Mus musculus Laforin (Epm2a) [Q9WUA5]

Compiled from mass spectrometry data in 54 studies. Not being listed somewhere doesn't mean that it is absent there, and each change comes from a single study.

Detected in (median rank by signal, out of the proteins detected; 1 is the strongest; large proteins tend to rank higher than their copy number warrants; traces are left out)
nucleus pulposus [rank 500 of 4300 (1 study)]
quadriceps muscle [rank 1100 of 4700 (2 studies, 590 to 1600)]
soleus muscle [rank 1200 of 4800 (5 studies, 620 to 2300)]
gastrocnemius muscle [rank 1100 of 3400 (5 studies, 410 to 1700)]
rectus femoris muscle [rank 1000 of 2700 (1 study)]
skeletal muscle [rank 1200 of 3500 (12 studies, middle half 960 to 1900)]
tibialis anterior muscle [rank 1200 of 2500 (2 studies, 750 to 1700)]
triceps brachii muscle [rank 1300 of 2000 (1 study)]
heart [rank 2900 of 5200 (6 studies, 1700 to 3700)]
left ventricle [rank 2800 of 4800 (3 studies, 2700 to 3000)]
astrocytes [rank 3200 of 6200 (1 study)]
brain [rank 4200 of 11000 (1 study)]
muscle [rank 2400 of 3500 (1 study)]
diaphragm [rank 3300 of 6100 (1 study)]
right ventricle [rank 2900 of 4800 (2 studies, 2700 to 3200)]
liver [rank 4000 of 6500 (16 studies, middle half 3500 to 4100)]
retina [rank 4600 of 7300 (1 study)]
kidney [rank 6200 of 11000 (1 study)]

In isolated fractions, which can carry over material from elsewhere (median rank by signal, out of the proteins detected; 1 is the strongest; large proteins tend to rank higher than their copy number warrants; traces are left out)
gastrocnemius muscle, soluble fraction [rank 1100 of 4300 (1 study)]

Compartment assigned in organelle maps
cytoplasm [liver]

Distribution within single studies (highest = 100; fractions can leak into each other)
brain 100, liver 49, kidney 37
skeletal muscle 100, heart 24, liver 10, bone marrow 7, down to gonadal adipose tissue 6

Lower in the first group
brown adipose tissue of adult mice; germline Ucp1 knockout vs wild type: 1.8x (n=8)
gastrocnemius muscle of adult male mice; COX10 knockout vs wild type: 3.1x (n=3)
liver of male C57BL/6J mice; cold (5 °C) vs thermoneutral (30 °C), 3 weeks: 1.6x (n=8)
cytoplasmic fraction of livers from 3-month-old C57BL/6 mice; hepatocyte-specific Atg7 knockout vs control: 8.6x
cytoplasmic fraction of livers from 3-month-old C57BL/6 mice; hepatocyte Atg7 knockout with p62 T352A vs control: 6.6x
right ventricle of mice; Pkp2 conditional knockout vs control: 1.8x (n=5)
right ventricle of adult mice; high-fat diet, L-NAME and chronic hypoxia vs standard chow diet: 2.3x (n=4)

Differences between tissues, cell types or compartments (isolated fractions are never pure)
Mus musculus; kidney vs brain: 2.7x lower (n=2)
Mus musculus nuclear extract; kidney vs liver, ZT10: quantified only in Liver ZT10 (n=3)
Mus musculus; liver vs brain: 2.1x lower (n=2)
Mus musculus nuclear extract; lung vs liver, ZT10: quantified only in Liver ZT10 (n=3)